== MerR-family transcriptional regulator (SCO3275) in Streptomyces coelicolor ==

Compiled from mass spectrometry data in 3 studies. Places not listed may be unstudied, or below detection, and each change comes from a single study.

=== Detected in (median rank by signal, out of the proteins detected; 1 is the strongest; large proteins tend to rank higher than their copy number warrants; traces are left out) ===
- cultured cells — rank 900 of 1800 (2 studies, 730 to 1100)

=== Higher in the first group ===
- Streptomyces coelicolor colonies grown on SFM agar | strain 8H1B vs wild type | 1.6× (n=3)
- Streptomyces coelicolor colonies grown on SFM agar | strain 9H1B vs wild type | 1.5× (n=3)